## Perm1 (PPARGC1 and ESRR induced regulator, muscle 1), Rattus norvegicus

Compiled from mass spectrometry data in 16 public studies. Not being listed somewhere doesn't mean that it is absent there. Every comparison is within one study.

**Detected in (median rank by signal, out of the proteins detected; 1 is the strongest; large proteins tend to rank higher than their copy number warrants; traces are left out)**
- left ventricle; #650 of 5400 (1 study)
- right ventricle; #720 of 5300 (1 study)
- right atrium; #980 of 5700 (1 study)
- left atrium; #1000 of 5600 (1 study)
- heart; #1000 of 4200 (9 studies, middle half 680 to 1100)
- heart left ventricle; #970 of 3300 (4 studies, 740 to 1500)

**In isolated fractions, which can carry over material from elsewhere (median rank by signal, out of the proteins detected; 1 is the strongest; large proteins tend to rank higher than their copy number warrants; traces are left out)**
- right ventricle, mitochondria; #730 of 2500 (1 study)

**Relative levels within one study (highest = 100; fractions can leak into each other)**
- left ventricle 100, right ventricle 76, right atrium 51, left atrium 46

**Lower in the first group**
- neonatal rat ventricular myocytes in culture; Tbx18 transduction vs GFP transduction: 1.6-fold (n=5)

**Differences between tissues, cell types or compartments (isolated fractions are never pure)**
- heart tissue of rats; left atrium vs left ventricle: 2.1-fold lower (n=3)
- heart tissue of rats; right atrium vs right ventricle: 1.5-fold lower (n=3)